== BMP 36:4 ==

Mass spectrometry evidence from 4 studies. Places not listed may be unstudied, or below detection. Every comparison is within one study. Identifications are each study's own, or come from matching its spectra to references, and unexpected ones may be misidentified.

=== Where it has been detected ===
liver (Homo sapiens) — 1 study
BT-549 cells (Homo sapiens) — 1 study
lung airways (Mus musculus) — 1 study
heart (Mus musculus) — 1 study

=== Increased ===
human BT-549 breast cancer cells; eleostearic acid (25 µM, 8 h) vs vehicle, both with non-targeting siRNA: 4.3x (n=3)
human BT-549 breast cancer cells; eleostearic acid (25 µM, 8 h) vs vehicle, both with ACSL1 siRNA: 3x (n=3)
heart of 75-day-old mice; CHCHD10 S55L mutant vs wild type, both on control diet: 6.8x (n=8)

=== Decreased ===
human BT-549 breast cancer cells; ACSL1 siRNA vs non-targeting siRNA, both with vehicle: 1.8x (n=3)
liver biopsies from human patients; cirrhosis vs normal liver: 1.6x (n=20)